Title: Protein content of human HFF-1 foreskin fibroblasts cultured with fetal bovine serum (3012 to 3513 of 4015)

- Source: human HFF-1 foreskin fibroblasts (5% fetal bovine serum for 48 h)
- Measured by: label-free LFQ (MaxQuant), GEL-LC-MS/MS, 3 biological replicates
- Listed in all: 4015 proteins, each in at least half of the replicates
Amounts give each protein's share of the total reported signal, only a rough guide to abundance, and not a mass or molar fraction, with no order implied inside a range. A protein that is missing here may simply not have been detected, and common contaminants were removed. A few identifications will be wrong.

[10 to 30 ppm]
gene	description
AAGAB	Alpha- and gamma-adaptin-binding protein p34
ABCF3	ATP-binding cassette sub-family F member 3
ABLIM3	Actin-binding LIM protein 3
ACP2	Lysosomal acid phosphatase
ACSS2	Acetyl-coenzyme A synthetase, cytoplasmic
ACYP1	Acylphosphatase-1
ADAM10	Disintegrin and metalloproteinase domain-containing protein 10
ADAM9	Disintegrin and metalloproteinase domain-containing protein 9
ADAMTS1	A disintegrin and metalloproteinase with thrombospondin motifs 1
AFG2A	ATPase family gene 2 protein homolog A
AFG3L2	Mitochondrial inner membrane m-AAA protease component AFG3L2
AGA	N(4)-(beta-N-acetylglucosaminyl)-L-asparaginase
AGFG1	Arf-GAP domain and FG repeat-containing protein 1
AGPAT1	1-acyl-sn-glycerol-3-phosphate acyltransferase alpha
AKT1S1	Proline-rich AKT1 substrate 1
ALDH4A1	Delta-1-pyrroline-5-carboxylate dehydrogenase, mitochondrial
ALDOB	Fructose-bisphosphate aldolase B
ALG1	Chitobiosyldiphosphodolichol beta-mannosyltransferase
AMDHD2	N-acetylglucosamine-6-phosphate deacetylase
ANAPC2	Anaphase-promoting complex subunit 2
ANKRD28	Serine/threonine-protein phosphatase 6 regulatory ankyrin repeat subunit A
ANTXR1	Anthrax toxin receptor 1
AP5S1	AP-5 complex subunit sigma-1
APLP2	Amyloid beta precursor like protein 2
APOO	MICOS complex subunit MIC26
ARFGAP2	ADP-ribosylation factor GTPase-activating protein 2
ARFIP2	Arfaptin-2
ARHGAP12	Rho GTPase-activating protein 12
ARHGEF10	Rho guanine nucleotide exchange factor 10
ARL15	ADP-ribosylation factor-like protein 15
ARMC1	Armadillo repeat-containing protein 1
ARMCX1	Armadillo repeat-containing X-linked protein 1
ARSB	Arylsulfatase B
ASCC1	Activating signal cointegrator 1 complex subunit 1
ASL	Argininosuccinate lyase
ATG4B	Cysteine protease ATG4B
B3GAT3	Galactosylgalactosylxylosylprotein 3-beta-glucuronosyltransferase 3
B4GALT4	Beta-1,4-galactosyltransferase 4
BAD	Bcl2-associated agonist of cell death
BCAR3	Breast cancer anti-estrogen resistance protein 3
BCKDHA	2-oxoisovalerate dehydrogenase subunit alpha, mitochondrial
BCL2L1	Bcl-2-like protein 1
BCS1L	Mitochondrial chaperone BCS1
BIN1	Myc box-dependent-interacting protein 1
BLOC1S1	Biogenesis of lysosome-related organelles complex 1 subunit 1
BNIP1	Vesicle transport protein SEC20
BNIP2/ATCAY	BCL2/adenovirus E1B 19 kDa protein-interacting protein 2
BRI3BP	BRI3-binding protein
BUD31	Protein BUD31 homolog
BYSL	Bystin
C3P1	Putative protein C3P1
CAMK1	Calcium/calmodulin-dependent protein kinase type 1
CASP1	Caspase-1
CASP4	Caspase-4
CBL	E3 ubiquitin-protein ligase CBL
CC2D1B	Coiled-coil and C2 domain-containing protein 1B
CCDC22	Coiled-coil domain-containing protein 22
CCDC6	Coiled-coil domain-containing protein 6
CD2AP	CD2-associated protein
CDC123	Translation initiation factor eIF2 assembly protein
CDC42EP1	Cdc42 effector protein 1
CDC73	Parafibromin
CDK9	Cyclin-dependent kinase 9
CDS2	Phosphatidate cytidylyltransferase 2
CEBPZ	CCAAT/enhancer-binding protein zeta
CEP170	Centrosomal protein of 170 kDa
CGGBP1	CGG triplet repeat-binding protein 1
CHAMP1	Chromosome alignment-maintaining phosphoprotein 1
CHCHD1	Small ribosomal subunit protein mS37
CHM	Rab proteins geranylgeranyltransferase component A 1
CHMP2B	Charged multivesicular body protein 2b
CIAO2A	Cytosolic iron-sulfur assembly component 2A
CLCC1	Chloride channel CLIC-like protein 1
CLCN7	H(+)/Cl(-) exchange transporter 7
CLPTM1L	Lipid scramblase CLPTM1L
CMAS	N-acylneuraminate cytidylyltransferase
CNOT7	CCR4-NOT transcription complex subunit 7
CNPY4	Protein canopy homolog 4
CNST	Consortin
COG1	Conserved oligomeric Golgi complex subunit 1
COG3	Conserved oligomeric Golgi complex subunit 3
COG6	Conserved oligomeric Golgi complex subunit 6
COG7	Conserved oligomeric Golgi complex subunit 7
COL3A1	Collagen alpha-1(III) chain
COL4A2	Collagen alpha-2(IV) chain
COL9A1	Collagen alpha-1(IX) chain
COMMD7	COMM domain-containing protein 7
COX6B1	Cytochrome c oxidase subunit 6B1
COX7A2L	Cytochrome c oxidase subunit 7A2-like, mitochondrial
CRADD	Death domain-containing protein CRADD
CRIM1	Cysteine-rich motor neuron 1 protein
CRIP2	Cysteine-rich protein 2
CSNK1D/CSNK1E	Casein kinase I isoform delta
CTDNEP1	CTD nuclear envelope phosphatase 1
CWC15	Spliceosome-associated protein CWC15 homolog
CXCL12	Stromal cell-derived factor 1
CYP20A1	Cytochrome P450 20A1
DARS2	Aspartate--tRNA ligase, mitochondrial
DBT	Lipoamide acyltransferase component of branched-chain alpha-keto acid dehydrogenase complex, mitochondrial
DCBLD2	Discoidin, CUB and LCCL domain-containing protein 2
DDB2	DNA damage-binding protein 2
DDX18	ATP-dependent RNA helicase DDX18
DDX19A	ATP-dependent RNA helicase DDX19A
DDX47	Probable ATP-dependent RNA helicase DDX47
DECR2	Peroxisomal 2,4-dienoyl-CoA reductase [(3E)-enoyl-CoA-producing]
DGKA	Diacylglycerol kinase alpha
DHRS1	Dehydrogenase/reductase SDR family member 1
DHRSX	Polyprenol dehydrogenase
DHX38	Pre-mRNA-splicing factor ATP-dependent RNA helicase PRP16
DIAPH3	Protein diaphanous homolog 3
DIS3L2	DIS3-like exonuclease 2
DKK1/DKK2	Dickkopf-related protein 1
DNAJA3	DnaJ homolog subfamily A member 3, mitochondrial
DNAJB12	DnaJ homolog subfamily B member 12
DNM1	Dynamin-1
DNMBP	Dynamin-binding protein
DOHH	Deoxyhypusine hydroxylase
DUSP23	Dual specificity protein phosphatase 23
DYNLL2	Dynein light chain 2, cytoplasmic
EARS2	Nondiscriminating glutamyl-tRNA synthetase EARS2, mitochondrial
ECM1	Extracellular matrix protein 1
EDC3	Enhancer of mRNA-decapping protein 3
EEF1A2	Elongation factor 1-alpha 2
EFEMP1	EGF-containing fibulin-like extracellular matrix protein 1
EFL1	Elongation factor-like GTPase 1
EHBP1	EH domain-binding protein 1
EI24	Etoposide-induced protein 2.4 homolog
EIF1/EIF1B	Eukaryotic translation initiation factor 1
EIF4G3	Eukaryotic translation initiation factor 4 gamma 3
ELP2	Elongator complex protein 2
ELP6	Elongator complex protein 6
EMC10	ER membrane protein complex subunit 10
EML2	Echinoderm microtubule-associated protein-like 2
ENPP1	Ectonucleotide pyrophosphatase/phosphodiesterase family member 1
EPG5	Ectopic P granules protein 5 homolog
ERGIC2	Endoplasmic reticulum-Golgi intermediate compartment protein 2
EXOC5	Exocyst complex component 5
EXOC7	Exocyst complex component 7
EXOC8	Exocyst complex component 8
EXOSC3	Exosome complex component RRP40
EXOSC9	Exosome complex component RRP45
EXT2	Exostosin-2
FAF1	FAS-associated factor 1
FAM177A1	Protein FAM177A1
FAM91A1	Protein FAM91A1
FCF1	rRNA-processing protein FCF1 homolog
FCHO2	F-BAR domain only protein 2
FDX1	Adrenodoxin, mitochondrial
FECH	Ferrochelatase, mitochondrial
FGFR1	Fibroblast growth factor receptor 1
FHIP2B	FHF complex subunit HOOK-interacting protein 2B
FHOD1	FH1/FH2 domain-containing protein 1
FLT1	Vascular endothelial growth factor receptor 1
FLYWCH2	FLYWCH family member 2
FMOD	Fibromodulin
FNDC3A	Fibronectin type-III domain-containing protein 3A
FNTA	Protein farnesyltransferase/geranylgeranyltransferase type-1 subunit alpha
FNTB	Protein farnesyltransferase subunit beta
FYCO1	FYVE and coiled-coil domain-containing protein 1
FYTTD1	UAP56-interacting factor
GALM	Galactose mutarotase
GALNS	N-acetylgalactosamine-6-sulfatase
GALNT6	Polypeptide N-acetylgalactosaminyltransferase 6
GAS6	Growth arrest-specific protein 6
GFM2	Ribosome-releasing factor 2, mitochondrial
GJA1	Gap junction alpha-1 protein
GLT8D2	Glycosyltransferase 8 domain-containing protein 2
GNB4	Guanine nucleotide-binding protein subunit beta-4
GNL1	Guanine nucleotide-binding protein-like 1
GNL2	Nucleolar GTP-binding protein 2
GOLGA4	Golgin subfamily A member 4
GPHN	Gephyrin
GPKOW	G-patch domain and KOW motifs-containing protein
GPR89B/GPR89A	Golgi pH regulator B
GPX4	Phospholipid hydroperoxide glutathione peroxidase GPX4
GRIPAP1	GRIP1-associated protein 1
GSDMD	Gasdermin-D
GTPBP1	GTP-binding protein 1
HARS2	Histidine--tRNA ligase, mitochondrial
HDAC6	Protein deacetylase HDAC6
HDDC2	5'-deoxynucleotidase HDDC2
HLA-H	Putative HLA class I histocompatibility antigen, alpha chain H
HNRNPLL	Heterogeneous nuclear ribonucleoprotein L-like
HSPA14	Heat shock 70 kDa protein 14
HTRA2	Serine protease HTRA2, mitochondrial
HTT	Huntingtin
HYI	Putative hydroxypyruvate isomerase
ICAM1	Intercellular adhesion molecule 1
IER3IP1	Immediate early response 3-interacting protein 1
IGBP1	Immunoglobulin-binding protein 1
IGFALS	Insulin-like growth factor-binding protein complex acid labile subunit
IGFBP4	Insulin-like growth factor-binding protein 4
IL6ST	Interleukin-6 receptor subunit beta
INA	Alpha-internexin
INPP4B	Inositol polyphosphate 4-phosphatase type II
IPO13	Importin-13
ITFG1	T-cell immunomodulatory protein
ITGA4	Integrin alpha-4
IWS1	Protein IWS1 homolog
JAM3	Junctional adhesion molecule C
KCTD12	BTB/POZ domain-containing protein KCTD12
KIF1C	Kinesin-like protein KIF1C
KIFBP	KIF-binding protein
KIRREL1	Kin of IRRE-like protein 1
KRR1	KRR1 small subunit processome component homolog
L1CAM	Neural cell adhesion molecule L1
LAS1L	Ribosomal biogenesis protein LAS1L
LGALS8	Galectin-8
LIG1	DNA ligase 1
LIG3	DNA ligase 3
LIPA	Lysosomal acid lipase/cholesteryl ester hydrolase
LLGL1	Lethal(2) giant larvae protein homolog 1
LMCD1	LIM and cysteine-rich domains protein 1
LPCAT1	Lysophosphatidylcholine acyltransferase 1
LRCH3	DISP complex protein LRCH3
LRRC41	Leucine-rich repeat-containing protein 41
LRSAM1	E3 ubiquitin-protein ligase LRSAM1
LUC7L2	Putative RNA-binding protein Luc7-like 2
LZTFL1	Leucine zipper transcription factor-like protein 1
MAGED1	Melanoma-associated antigen D1
MAGOH	Protein mago nashi homolog
MAK16	Protein MAK16 homolog
MALT1	Mucosa-associated lymphoid tissue lymphoma translocation protein 1
MANBAL	Protein MANBAL
MAP3K20	Mitogen-activated protein kinase kinase kinase 20
MAP4K4/TNIK	Mitogen-activated protein kinase kinase kinase kinase 4
MAPK8	Mitogen-activated protein kinase 8
MARCKSL1	MARCKS-related protein
ME2	NAD-dependent malic enzyme, mitochondrial
METTL13	eEF1A lysine and N-terminal methyltransferase
METTL9	Protein-L-histidine N-pros-methyltransferase
MFF	Mitochondrial fission factor
MFN1	Mitofusin-1
MGAM/MGAM2	Maltase-glucoamylase
MGAT2	Alpha-1,6-mannosyl-glycoprotein 2-beta-N-acetylglucosaminyltransferase
MIA2	Melanoma inhibitory activity protein 2
MICALL1	MICAL-like protein 1
MIEF1	Mitochondrial ribosome and complex I assembly factor AltMIEF1
MIF4GD	MIF4G domain-containing protein
MINPP1	Multiple inositol polyphosphate phosphatase 1
MMP3	Stromelysin-1
MMUT	Methylmalonyl-CoA mutase, mitochondrial
MORF4L1	Mortality factor 4-like protein 1
MOSPD1	Motile sperm domain-containing protein 1
MOSPD2	Motile sperm domain-containing protein 2
MRAS	Ras-related protein M-Ras
MRPL10	Large ribosomal subunit protein uL10m
MRPL30	Large ribosomal subunit protein uL30m
MRPL32	Large ribosomal subunit protein bL32m
MRPL50	Large ribosomal subunit protein mL50
MRPS12	Small ribosomal subunit protein uS12m
MRPS30	Large ribosomal subunit protein mL65
MRPS31	Small ribosomal subunit protein mS31
MRPS5	Small ribosomal subunit protein uS5m
MRPS6	Small ribosomal subunit protein bS6m
MSI2	RNA-binding protein Musashi homolog 2
MSMO1	Methylsterol monooxygenase 1
MTA2	Metastasis-associated protein MTA2
MTHFS	5-formyltetrahydrofolate cyclo-ligase
MTMR6	Phosphatidylinositol-3,5-bisphosphate 3-phosphatase MTMR6
MTSS2	Protein MTSS 2
MVB12A	Multivesicular body subunit 12A
MYO18A	Unconventional myosin-XVIIIa
NAXD	ATP-dependent (S)-NAD(P)H-hydrate dehydratase
NCBP2	Nuclear cap-binding protein subunit 2
NCDN	Neurochondrin
NDEL1/NDE1	Nuclear distribution protein nudE-like 1
NDUFAF3	NADH dehydrogenase [ubiquinone] 1 alpha subcomplex assembly factor 3
NDUFB1	NADH dehydrogenase [ubiquinone] 1 beta subcomplex subunit 1
NECTIN3	Nectin-3
NEDD1	Protein NEDD1
NEDD4L	E3 ubiquitin-protein ligase NEDD4-like
NENF	Neudesin
NEU1	Sialidase-1
NFKB1	Nuclear factor NF-kappa-B p105 subunit
NHLRC2	NHL repeat-containing protein 2
NID1	Nidogen-1
NKIRAS1	NF-kappa-B inhibitor-interacting Ras-like protein 1
NMNAT1	Nicotinamide/nicotinic acid mononucleotide adenylyltransferase 1
NOC3L	Nucleolar complex protein 3 homolog
NOP16	Nucleolar protein 16
NOSIP	Nitric oxide synthase-interacting protein
NPEPL1	Probable aminopeptidase NPEPL1
NR2C2AP	Nuclear receptor 2C2-associated protein
NR2F2/NR2F1	COUP transcription factor 2
NR3C1	Glucocorticoid receptor
NT5DC3	5'-nucleotidase domain-containing protein 3
NUP214	Nuclear pore complex protein Nup214
NUP50	Nuclear pore complex protein Nup50
NUP85	Nuclear pore complex protein Nup85
OCIAD2	OCIA domain-containing protein 2
ORMDL3	ORM1-like protein 3
OTUD6B	Deubiquitinase OTUD6B
P3H4	Endoplasmic reticulum protein SC65
PAAF1	Proteasomal ATPase-associated factor 1
PABPN1	Polyadenylate-binding protein 2
PAM16	Mitochondrial import inner membrane translocase subunit TIM16
PANK4	4'-phosphopantetheine phosphatase
PCDH12/PCDH17	Protocadherin-12
PCDHGC3	Protocadherin gamma-C3
PDF	Peptide deformylase, mitochondrial
PDPR	Pyruvate dehydrogenase phosphatase regulatory subunit, mitochondrial
PFDN6	Prefoldin subunit 6
PGM2L1	Glucose 1,6-bisphosphate synthase
PI4KA	Phosphatidylinositol 4-kinase alpha
PI4KB	Phosphatidylinositol 4-kinase beta
PIEZO1	Piezo-type mechanosensitive ion channel component 1
PIK3R4	Phosphoinositide 3-kinase regulatory subunit 4
PLA2G15	Lysosomal phospholipase A and acyltransferase
PLCD1	1-phosphatidylinositol 4,5-bisphosphate phosphodiesterase delta-1
PLEKHO2	Pleckstrin homology domain-containing family O member 2
PLPP1	Phospholipid phosphatase 1
PLRG1	Pleiotropic regulator 1
POLD1	DNA polymerase delta catalytic subunit
POLR2A	DNA-directed RNA polymerase II subunit RPB1
POSTN	Periostin
PPFIA1	Liprin-alpha-1
PPM1G	Protein phosphatase 1G
PPP1R12C	Protein phosphatase 1 regulatory subunit 12C
PPP1R8	Nuclear inhibitor of protein phosphatase 1
PPP2R1B	Serine/threonine-protein phosphatase 2A 65 kDa regulatory subunit A beta isoform
PPP6R1	Serine/threonine-protein phosphatase 6 regulatory subunit 1
PREB	Guanine nucleotide-exchange factor SEC12
PRKD1	Serine/threonine-protein kinase D1
PRKG1	cGMP-dependent protein kinase 1
PRRC2C	Protein PRRC2C
PRRX1/PRRX2	Paired mesoderm homeobox protein 1
PRSS23	Serine protease 23
PTAR1	Protein prenyltransferase alpha subunit repeat-containing protein 1
PTCD3	Small ribosomal subunit protein mS39
PTGES	Prostaglandin E synthase
PTK2	Focal adhesion kinase 1
PTPN14	Tyrosine-protein phosphatase non-receptor type 14
PTPN23	Tyrosine-protein phosphatase non-receptor type 23
PTPN9	Tyrosine-protein phosphatase non-receptor type 9
PTPRK	Receptor-type tyrosine-protein phosphatase kappa
PTX3	Pentraxin-related protein PTX3
PUDP	Pseudouridine-5'-phosphatase
PUS1	Pseudouridylate synthase 1 homolog
PVR	Poliovirus receptor
PXMP4	Peroxisomal membrane protein 4
QPCTL	Glutaminyl-peptide cyclotransferase-like protein
RAB31	Ras-related protein Rab-31
RAB33B/RAB33A	Ras-related protein Rab-33B
RAB4B	Ras-related protein Rab-4B
RABL6	Rab-like protein 6
RACGAP1	Rac GTPase-activating protein 1
RAD21	Double-strand-break repair protein rad21 homolog
RANBP6	Ran-binding protein 6
RAP2C	Ras-related protein Rap-2c
RASA3	Ras GTPase-activating protein 3
RBM12B	RNA-binding protein 12B
RBM19	Probable RNA-binding protein 19
RBM22	Pre-mRNA-splicing factor RBM22
RBM24/RBM38	RNA-binding protein 24
RCL1	RNA 3'-terminal phosphate cyclase-like protein
RETREG3	Reticulophagy regulator 3
RFC2	Replication factor C subunit 2
RFC3	Replication factor C subunit 3
RFK	Riboflavin kinase
RFLNB	Refilin-B
RGS10	Regulator of G-protein signaling 10
RHOB	Rho-related GTP-binding protein RhoB
RIGI	Antiviral innate immune response receptor RIG-I
RIPK1	Receptor-interacting serine/threonine-protein kinase 1
RNF114	E3 ubiquitin-protein ligase RNF114
RNF181	E3 ubiquitin-protein ligase RNF181
RNF213	E3 ubiquitin-protein ligase RNF213
RNF214	RING finger protein 214
RNF31	E3 ubiquitin-protein ligase RNF31
RNF40	E3 ubiquitin-protein ligase BRE1B
RP2	Protein XRP2
RPAP1	RNA polymerase II-associated protein 1
RPAP3	RNA polymerase II-associated protein 3
RPTOR	Regulatory-associated protein of mTOR
RRP15	RRP15-like protein
RRP7A	Ribosomal RNA-processing protein 7 homolog A
RTF2	Replication termination factor 2
SCD	Stearoyl-CoA desaturase
SCRIB	Protein scribble homolog
SDF4	45 kDa calcium-binding protein
SEC16A	Protein transport protein Sec16A
SEC22A	Vesicle-trafficking protein SEC22a
SELENOS	Selenoprotein S
SGSH	N-sulphoglucosamine sulphohydrolase
SGTB	Small glutamine-rich tetratricopeptide repeat-containing protein beta
SHC1	SHC-transforming protein 1
SHPK	Sedoheptulokinase
SLC12A2	Solute carrier family 12 member 2
SLC12A9	Solute carrier family 12 member 9
SLC25A12	Electrogenic aspartate/glutamate antiporter SLC25A12, mitochondrial
SLC25A13	Electrogenic aspartate/glutamate antiporter SLC25A13, mitochondrial
SLC29A1	Equilibrative nucleoside transporter 1
SLC35A4	SLC35A4 upstream open reading frame protein
SLC44A1	Choline transporter-like protein 1
SLC4A1AP	Kanadaptin
SLC9A1	Sodium/hydrogen exchanger 1
SLX9	Ribosome biogenesis protein SLX9 homolog
SMARCAD1	SWI/SNF-related matrix-associated actin-dependent regulator of chromatin subfamily A containing DEAD/H box 1
SMARCE1	SWI/SNF-related matrix-associated actin-dependent regulator of chromatin subfamily E member 1
SMC3	Structural maintenance of chromosomes protein 3
SMG6	Telomerase-binding protein EST1A
SMIM20	Small integral membrane protein 20
SMN1	Survival motor neuron protein
SMPD4	Sphingomyelin phosphodiesterase 4
SP100	Nuclear autoantigen Sp-100
SPAG9	C-Jun-amino-terminal kinase-interacting protein 4
SPHK1	Sphingosine kinase 1
SPON2	Spondin-2
SRC	Proto-oncogene tyrosine-protein kinase Src
SRGAP2	SLIT-ROBO Rho GTPase-activating protein 2
SRPK2	SRSF protein kinase 2
SRR	Serine racemase
SSH3	Protein phosphatase Slingshot homolog 3
SSU72	RNA polymerase II subunit A C-terminal domain phosphatase SSU72
STAM	Signal transducing adapter molecule 1
STBD1	Starch-binding domain-containing protein 1
STX3	Syntaxin-3
STXBP1	Syntaxin-binding protein 1
STXBP5	Syntaxin-binding protein 5
SUN1	SUN domain-containing protein 1
SYDE1	Rho GTPase-activating protein SYDE1
SYMPK	Symplekin
SYNE2	Nesprin-2
SYNE3	Nesprin-3
TACC1	Transforming acidic coiled-coil-containing protein 1
TAF15	TATA-binding protein-associated factor 2N
TAMM41	Phosphatidate cytidylyltransferase, mitochondrial
TAOK1	Serine/threonine-protein kinase TAO1
TAOK3	Serine/threonine-protein kinase TAO3
TAP1	Antigen peptide transporter 1
TAP2	Antigen peptide transporter 2
TBK1	Serine/threonine-protein kinase TBK1
TBPL1	TATA box-binding protein-like 1
TEX2	Testis-expressed protein 2
TFPI2	Tissue factor pathway inhibitor 2
THOC3	THO complex subunit 3
THOC6	THO complex subunit 6
THYN1	Thymocyte nuclear protein 1
TIMM13	Mitochondrial import inner membrane translocase subunit Tim13
TJAP1	Tight junction-associated protein 1
TJP1	Tight junction protein 1
TLE5	TLE family member 5
TMBIM6	Bax inhibitor 1
TMEM119	Transmembrane protein 119
TMEM192	Transmembrane protein 192
TMEM245	Transmembrane protein 245
TMEM41A	Transmembrane protein 41A
TMSB4X	Thymosin beta-4
TNFRSF11B	Tumor necrosis factor receptor superfamily member 11B
TOM1L2	TOM1-like protein 2
TPRKB	EKC/KEOPS complex subunit TPRKB
TPX2	Targeting protein for Xklp2
TRABD	TraB domain-containing protein
TRAPPC2L	Trafficking protein particle complex subunit 2-like protein
TRAPPC6B	Trafficking protein particle complex subunit 6B
TRIM21	E3 ubiquitin-protein ligase TRIM21
TRIM32	E3 ubiquitin-protein ligase TRIM32
TRIM33	E3 ubiquitin-protein ligase TRIM33
TRIM59	Tripartite motif-containing protein 59
TRIP12	E3 ubiquitin-protein ligase TRIP12
TSC22D2	TSC22 domain family protein 2
TSEN34	tRNA-splicing endonuclease subunit Sen34
TTC4	Tetratricopeptide repeat protein 4
TTI1	TELO2-interacting protein 1 homolog
TXNRD2	Thioredoxin reductase 2, mitochondrial
UAP1L1	UDP-N-acetylhexosamine pyrophosphorylase-like protein 1
UBE2C	Ubiquitin-conjugating enzyme E2 C
UBE2E2/UBE2E3	Ubiquitin-conjugating enzyme E2 E2
UBE2G1	Ubiquitin-conjugating enzyme E2 G1
UBE2L6	Ubiquitin/ISG15-conjugating enzyme E2 L6
UBE4B	Ubiquitin conjugation factor E4 B
UBL4A	Ubiquitin-like protein 4A
UGGT2	UDP-glucose:glycoprotein glucosyltransferase 2
UNC119B	Protein unc-119 homolog B
URGCP	Up-regulator of cell proliferation
USE1	Vesicle transport protein USE1
USP11	Ubiquitin carboxyl-terminal hydrolase 11
USP8	Ubiquitin carboxyl-terminal hydrolase 8
UTP11	Probable U3 small nucleolar RNA-associated protein 11
UTP14A	U3 small nucleolar RNA-associated protein 14 homolog A
UTP25	U3 small nucleolar RNA-associated protein 25 homolog
VAV2	Guanine nucleotide exchange factor VAV2
VCPIP1	Deubiquitinating protein VCPIP1
VMA22	Vacuolar ATPase assembly protein VMA22
VPS33A	Vacuolar protein sorting-associated protein 33A
VPS36	Vacuolar protein-sorting-associated protein 36
VPS45	Vacuolar protein sorting-associated protein 45
VPS50	Syndetin
VPS8	Vacuolar protein sorting-associated protein 8 homolog
WASHC2C/WASHC2A	WASH complex subunit 2C
WDR11	WD repeat-containing protein 11
WDR33	pre-mRNA 3' end processing protein WDR33
WNT5B	Protein Wnt-5b
XAB2	Pre-mRNA-splicing factor SYF1
XPO4	Exportin-4
XRCC1	DNA repair protein XRCC1
XRN1	5'-3' exoribonuclease 1
YAP1	Transcriptional coactivator YAP1
ZC3H18	Zinc finger CCCH domain-containing protein 18
ZC3HAV1L	Zinc finger CCCH-type antiviral protein 1-like
ZNF185	Zinc finger protein 185